Title: Proteins of human serum in the Triton X-114 detergent phase captured by nanodiamonds at pH 7

The detergent-rich phase from Triton X-114 cloud-point separation of human serum was first stripped of proteins binding nanodiamonds at pH 11. It was then neutralised and captured on fresh nanodiamonds. The bound proteins were digested on the particles and analysed by label-free LC-MS/MS.

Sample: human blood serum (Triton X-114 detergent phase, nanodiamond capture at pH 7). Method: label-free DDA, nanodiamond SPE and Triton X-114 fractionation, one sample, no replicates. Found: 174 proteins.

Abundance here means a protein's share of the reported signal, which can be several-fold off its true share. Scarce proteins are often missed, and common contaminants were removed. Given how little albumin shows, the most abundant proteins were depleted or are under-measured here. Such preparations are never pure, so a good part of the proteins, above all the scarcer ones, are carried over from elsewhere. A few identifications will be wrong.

C3 (Complement C3): 25%, usual location: secreted and cell surface; CFH (Complement factor H): 8.5%, usual location: secreted; IGHG1 (Immunoglobulin gamma-1 heavy chain): 7.6%, usual location: secreted and cell membrane; IGHM (Immunoglobulin heavy constant mu): 6.4%, usual location: secreted and cell membrane; C4A (Complement C4-A): 6.3%, usual location: secreted and synapse; C4BPA (C4b-binding protein alpha chain): 5.3%, usual location: secreted; FN1 (Fibronectin): 4.3%, usual location: secreted and extracellular space; P0DOX7 (Immunoglobulin kappa light chain): 4.2%, usual location: secreted and cell membrane; ALB (Albumin): 3.2%, usual location: secreted; IGLC3 (Immunoglobulin lambda constant 3): 2.4%, usual location: secreted and cell membrane; ITIH2 (Inter-alpha-trypsin inhibitor heavy chain H2): 2.3%, usual location: secreted; PLG (Plasminogen): 1.5%, usual location: secreted; C5 (Complement C5): 1.4%, usual location: secreted and target cell membrane; IGHG2 (Immunoglobulin heavy constant gamma 2): 1.3%, usual location: secreted and cell membrane; APCS (Serum amyloid P-component): 1.3%, usual location: secreted; ITIH1 (Inter-alpha-trypsin inhibitor heavy chain H1): 1%, usual location: secreted; IGHA1 (Immunoglobulin heavy constant alpha 1): 1%, usual location: secreted and cell membrane; IGHG3 (Immunoglobulin heavy constant gamma 3): 0.99%, usual location: secreted and cell membrane; C1QC (Complement C1q subcomponent subunit C): 0.77%, usual location: secreted and cell surface; CD5L (CD5 antigen-like): 0.76%, usual location: secreted and cytoplasm; TF (Serotransferrin): 0.74%, usual location: secreted; HP (Haptoglobin): 0.73%, usual location: secreted; C1R (Complement C1r subcomponent): 0.69%, usual location: secreted and cell surface; AMBP (Protein AMBP): 0.48%, usual location: secreted and endoplasmic reticulum; APOA1 (Apolipoprotein A-I): 0.47%, usual location: secreted; SAA4 (Serum amyloid A-4 protein): 0.44%, usual location: secreted; C1QB (Complement C1q subcomponent subunit B): 0.44%, usual location: secreted and cell surface; IGKC (Immunoglobulin kappa constant): 0.38%, usual location: secreted and cell membrane; TTR (Transthyretin): 0.35%, usual location: secreted and cytoplasm; JCHAIN (Immunoglobulin J chain): 0.35%, usual location: secreted.
SERPINF1 (Pigment epithelium-derived factor): 0.34%, usual location: secreted and melanosome; APOC3 (Apolipoprotein C-III): 0.34%, usual location: secreted; CP (Ceruloplasmin): 0.32%, usual location: secreted; GSN (Gelsolin): 0.32%, usual location: cytoplasm and cytoskeleton; CFHR1 (Complement factor H-related protein 1): 0.3%, usual location: secreted; SERPINA1 (Alpha-1-antitrypsin): 0.3%, usual location: secreted and endoplasmic reticulum; PROS1 (Vitamin K-dependent protein S): 0.29%, usual location: secreted; APOH (Beta-2-glycoprotein 1): 0.28%, usual location: secreted; HPR (Haptoglobin-related protein): 0.27%, usual location: secreted; C1S (Complement C1s subcomponent): 0.26%, usual location: secreted and cell surface; APOC1 (Apolipoprotein C-I): 0.25%, usual location: secreted; F2 (Prothrombin): 0.23%, usual location: secreted and extracellular space; A2M (Alpha-2-macroglobulin): 0.22%, usual location: secreted; PON1 (Serum paraoxonase/arylesterase 1): 0.2%, usual location: secreted and extracellular space; P0DOX2 (Immunoglobulin alpha-2 heavy chain): 0.2%, usual location: secreted and cell membrane; IGKV2-30 (Immunoglobulin kappa variable 2-30): 0.2%, usual location: secreted and cell membrane; C1QA (Complement C1q subcomponent subunit A): 0.18%, usual location: secreted and cell surface; IGHV3-74 (Immunoglobulin heavy variable 3-74): 0.18%, usual location: secreted and cell membrane; IGKV3-11/IGKV3D-11 (Immunoglobulin kappa variable 3-11): 0.17%, usual location: secreted and cell membrane; KNG1 (Kininogen-1): 0.16%, usual location: secreted and extracellular space; SERPING1 (Plasma protease C1 inhibitor): 0.15%, usual location: secreted; C4BPB (C4b-binding protein beta chain): 0.15%, usual location: secreted; PPBP (Platelet basic protein): 0.15%, usual location: secreted; C6 (Complement component C6): 0.15%, usual location: secreted and target cell membrane; CFB (Complement factor B): 0.15%, usual location: secreted and cell surface; C4B (Complement C4-B): 0.14%, usual location: secreted and synapse; APOA2 (Apolipoprotein A-II): 0.14%, usual location: secreted; IGKV3-15/IGKV3D-7 (Immunoglobulin kappa variable 3-15): 0.14%, usual location: secreted and cell membrane; C9 (Complement component C9): 0.14%, usual location: secreted and target cell membrane; IGLL5/IGLC1 (Immunoglobulin lambda-1 light chain): 0.13%, usual location: secreted and cell membrane.
IGKV3-20 (Immunoglobulin kappa variable 3-20): 0.12%, usual location: secreted and cell membrane; APOB (Apolipoprotein B-100): 0.12%, usual location: cytoplasm and secreted; APOL1 (Apolipoprotein L1): 0.11%, usual location: secreted; HPX (Hemopexin): 0.1%, usual location: secreted; CLU (Clusterin): 0.093%, usual location: secreted and cytoplasm; ITIH4 (Inter-alpha-trypsin inhibitor heavy chain H4): 0.093%, usual location: secreted; IGLV1-47/IGLV1-44 (Immunoglobulin lambda variable 1-47): 0.088%, usual location: secreted and cell membrane; RBP4 (Retinol-binding protein 4): 0.088%, usual location: secreted; HRG (Histidine-rich glycoprotein): 0.087%, usual location: secreted; IGKV4-1 (Immunoglobulin kappa variable 4-1): 0.083%, usual location: secreted and cell membrane; IGHV3-23 (Immunoglobulin heavy variable 3-23): 0.08%, usual location: secreted and cell membrane; AHSG (Alpha-2-HS-glycoprotein): 0.078%, usual location: secreted; VTN (Vitronectin): 0.073%, usual location: secreted and extracellular space; PF4 (Platelet factor 4): 0.064%, usual location: secreted; THBS1 (Thrombospondin-1): 0.063%, usual location: secreted and cell surface; CLEC3B (Tetranectin): 0.059%, usual location: secreted; IGHV6-1 (Immunoglobulin heavy variable 6-1): 0.057%, usual location: secreted and cell membrane; IGHV1-18 (Immunoglobulin heavy variable 1-18): 0.055%, usual location: secreted and cell membrane; IGHV3-7/IGHV3-21/IGHV3-48/… (Immunoglobulin heavy variable 3-7): 0.053%, usual location: secreted and cell membrane; IGHG4 (Immunoglobulin heavy constant gamma 4): 0.052%, usual location: secreted and cell membrane; IGHV4-38-2/IGHV4-30-4/IGHV4-61/… (Immunoglobulin heavy variable 4-38-2): 0.051%, usual location: secreted and cell membrane; APOE (Apolipoprotein E): 0.048%, usual location: secreted and extracellular space; ECM1 (Extracellular matrix protein 1): 0.047%, usual location: secreted and extracellular space; APOM (Apolipoprotein M): 0.045%, usual location: secreted; IGLV3-21/IGLV3-9 (Immunoglobulin lambda variable 3-21): 0.041%, usual location: secreted and cell membrane; SERPINA3 (Alpha-1-antichymotrypsin): 0.04%, usual location: secreted; ITIH3 (Inter-alpha-trypsin inhibitor heavy chain H3): 0.039%, usual location: secreted; C8A (Complement component C8 alpha chain): 0.037%, usual location: secreted and target cell membrane; IGHV3-49 (Immunoglobulin heavy variable 3-49): 0.037%, usual location: secreted and cell membrane; FGA (Fibrinogen alpha chain): 0.036%, usual location: secreted.
IGLV7-43/IGLV7-46 (Immunoglobulin lambda variable 7-43): 0.032%, usual location: secreted and cell membrane; IGHV5-51 (Immunoglobulin heavy variable 5-51): 0.032%, usual location: secreted and cell membrane; F12 (Coagulation factor XII): 0.032%, usual location: secreted; IGKV2D-29/IGKV2-29/IGKV2D-26 (Immunoglobulin kappa variable 2D-29): 0.032%, usual location: secreted and cell membrane; IGKV1-17 (Immunoglobulin kappa variable 1-17): 0.031%, usual location: secreted and cell membrane; C8G (Complement component C8 gamma chain): 0.03%, usual location: secreted and target cell membrane; CFHR5 (Complement factor H-related protein 5): 0.03%, usual location: secreted; FCN3 (Ficolin-3): 0.027%, usual location: secreted; IGHV3-64D (Immunoglobulin heavy variable 3-64D): 0.025%, usual location: secreted and cell membrane; IGKV1-8/IGKV1-9/IGKV1-27 (Immunoglobulin kappa variable 1-8): 0.023%, usual location: secreted and cell membrane; C7 (Complement component C7): 0.022%, usual location: secreted and target cell membrane; IGKV2-24 (Immunoglobulin kappa variable 2-24): 0.022%, usual location: secreted and cell membrane; CFI (Complement factor I): 0.021%, usual location: secreted and extracellular space; APOC2 (Apolipoprotein C-II): 0.02%, usual location: secreted; LPA (Apolipoprotein(a)): 0.02%; APOC4 (Apolipoprotein C-IV): 0.019%, usual location: secreted; MASP1 (Mannan-binding lectin serine protease 1): 0.019%, usual location: secreted; LYZ (Lysozyme C): 0.018%, usual location: secreted; C8B (Complement component C8 beta chain): 0.018%, usual location: secreted and target cell membrane; IGHV3-43D/IGHV3-43 (Immunoglobulin heavy variable 3-43D): 0.018%, usual location: secreted and cell membrane; IGHV3-72 (Immunoglobulin heavy variable 3-72): 0.017%, usual location: secreted and cell membrane; IGLV3-10 (Immunoglobulin lambda variable 3-10): 0.016%, usual location: secreted and cell membrane; IGLV3-19 (Immunoglobulin lambda variable 3-19): 0.016%, usual location: secreted and cell membrane; F11 (Coagulation factor XI): 0.016%, usual location: secreted; GC (Vitamin D-binding protein): 0.016%, usual location: secreted; SERPINC1 (Antithrombin-III): 0.016%, usual location: secreted and extracellular space; LGALS3BP (Galectin-3-binding protein): 0.014%, usual location: secreted and extracellular space; PGLYRP2 (N-acetylmuramoyl-L-alanine amidase): 0.014%, usual location: secreted and membrane; IGLV3-27 (Immunoglobulin lambda variable 3-27): 0.014%, usual location: secreted and cell membrane; IGKV1-16 (Immunoglobulin kappa variable 1-16): 0.013%, usual location: secreted and cell membrane.
IGHV3-15 (Immunoglobulin heavy variable 3-15): 0.013%, usual location: secreted and cell membrane; IGLV8-61 (Immunoglobulin lambda variable 8-61): 0.012%, usual location: secreted and cell membrane; IGFALS (Insulin-like growth factor-binding protein complex acid labile subunit): 0.012%, usual location: secreted and extracellular space; S100A9 (Protein S100-A9): 0.012%, usual location: secreted and cytoplasm; A1BG (Alpha-1B-glycoprotein): 0.012%, usual location: secreted; IGLV1-40 (Immunoglobulin lambda variable 1-40): 0.011%, usual location: secreted and cell membrane; IGLV4-69 (Immunoglobulin lambda variable 4-69): 0.011%, usual location: secreted and cell membrane; COMP (Cartilage oligomeric matrix protein): 0.011%, usual location: secreted and extracellular space; S100A8 (Protein S100-A8): 0.01%, usual location: secreted and cytoplasm; HBA1 (Hemoglobin subunit alpha): 0.01%; F5 (Coagulation factor V): 0.0099%, usual location: secreted; SAA1 (Serum amyloid A-1 protein): 0.0098%, usual location: secreted; IGHV3-13 (Immunoglobulin heavy variable 3-13): 0.0096%, usual location: secreted and cell membrane; CPB2 (Carboxypeptidase B2): 0.0082%, usual location: secreted; IGLV1-51 (Immunoglobulin lambda variable 1-51): 0.0079%, usual location: secreted and cell membrane; IGKV6D-21 (Immunoglobulin kappa variable 6D-21): 0.0076%, usual location: secreted and cell membrane; SERPIND1 (Heparin cofactor 2): 0.0071%; IGHV1-3 (Immunoglobulin heavy variable 1-3): 0.0066%, usual location: secreted and cell membrane; CFP (Properdin): 0.0064%, usual location: secreted; KLKB1 (Plasma kallikrein): 0.0056%, usual location: secreted; SERPINA4 (Kallistatin): 0.0055%, usual location: secreted; MBL2 (Mannose-binding protein C): 0.0054%, usual location: secreted; FGB (Fibrinogen beta chain): 0.0052%, usual location: secreted; SELENOP (Selenoprotein P): 0.005%, usual location: secreted; FGG (Fibrinogen gamma chain): 0.0042%, usual location: secreted; GPX3 (Glutathione peroxidase 3): 0.0039%, usual location: secreted; P0DOX6 (Immunoglobulin mu heavy chain): 0.0038%, usual location: secreted and cell membrane; APOD (Apolipoprotein D): 0.0036%, usual location: secreted; VWF (von Willebrand factor): 0.0034%, usual location: secreted and extracellular space; FBLN1 (Fibulin-1): 0.0033%, usual location: secreted and extracellular space.
P0DOX3 (Immunoglobulin delta heavy chain): 0.0033%, usual location: secreted and cell membrane; IGHV1-2 (Immunoglobulin heavy variable 1-2): 0.003%, usual location: secreted and cell membrane; SERPINF2 (Alpha-2-antiplasmin): 0.0027%, usual location: secreted; EFEMP1 (EGF-containing fibulin-like extracellular matrix protein 1): 0.0027%, usual location: secreted and extracellular space; F13A1 (Coagulation factor XIII A chain): 0.0026%, usual location: cytoplasm and secreted; LBP (Lipopolysaccharide-binding protein): 0.0024%, usual location: secreted and cytoplasmic granule membrane; IGLV5-45/IGLV5-39 (Immunoglobulin lambda variable 5-45): 0.0024%, usual location: secreted and cell membrane; CST3 (Cystatin-C): 0.0024%, usual location: secreted; AGT (Angiotensinogen): 0.0023%, usual location: secreted; IGLC7 (Immunoglobulin lambda constant 7): 0.0021%, usual location: secreted and cell membrane; CFHR3 (Complement factor H-related protein 3): 0.002%, usual location: secreted; LTBP1 (Latent-transforming growth factor beta-binding protein 1): 0.0014%, usual location: secreted and extracellular space; ACTG1/ACTB (Actin, cytoplasmic 2): 0.0014%, usual location: cytoplasm and cytoskeleton; FCGBP (IgGFc-binding protein): 0.0012%, usual location: secreted; PRG4 (Proteoglycan 4): 0.00082%, usual location: secreted; IGKV1-33/IGKV1D-33 (Immunoglobulin kappa variable 1-33): 0.00073%, usual location: secreted and cell membrane; IGHV2-26 (Immunoglobulin heavy variable 2-26): 0.00072%, usual location: secreted and cell membrane; APOF (Apolipoprotein F): 0.00067%, usual location: secreted; CAMP (Cathelicidin antimicrobial peptide): 0.00066%, usual location: secreted and vesicle; LCAT (Phosphatidylcholine-sterol acyltransferase): 0.00062%, usual location: secreted; CFHR2 (Complement factor H-related protein 2): 0.00059%, usual location: secreted; APMAP (Adipocyte plasma membrane-associated protein): 0.00056%, usual location: membrane; JUP (Junction plakoglobin): 0.0004%, usual location: cell junction and adherens junction; H4C1 (Histone H4): 0.00022%, usual location: nucleus and chromosome.

Complement C3 leads, followed by factor H, immunoglobulin G1, IgM heavy chain and C4-A. The J chain and all three C1q subunits accompany the IgM. Serum amyloid P-component and several apolipoproteins (C-I, C-III, M) are also present. Values are each protein's share of the fraction's total signal, not absolute amounts.